== PF3D7_1435400 (ER membrane protein complex subunit 4), Plasmodium falciparum ==

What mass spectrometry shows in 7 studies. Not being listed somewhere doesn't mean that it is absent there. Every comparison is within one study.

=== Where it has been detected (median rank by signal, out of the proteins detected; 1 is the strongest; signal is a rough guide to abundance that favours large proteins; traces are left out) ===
asexual blood stage (Plasmodium falciparum with Homo sapiens)	#960 of 5900 (1 study)
cultured cells (Plasmodium falciparum with Homo sapiens)	#720 of 2500 (1 study)
cultured cells	#920 of 3800 (2 studies, 750 to 1100)
stage V gametocytes	#930 of 2300 (1 study)
gametocytes	#1500 of 4300 (1 study)

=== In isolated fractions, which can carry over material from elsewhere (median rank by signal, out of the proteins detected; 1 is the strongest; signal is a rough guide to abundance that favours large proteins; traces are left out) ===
gametocytes, 45-60% sucrose fraction	#380 of 1700 (1 study)
gametocytes, 35-45% sucrose fraction	#460 of 1700 (1 study)

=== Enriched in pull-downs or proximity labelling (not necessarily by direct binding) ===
rapalog-induced miniTurbo recruitment to PfVAP vs no rapalog [streptavidin pull-downs from Plasmodium falciparum 3D7 blood-stage parasites expressing 2xFKBP-PfVAP and FRB-miniTurbo]: 3-fold (n=3)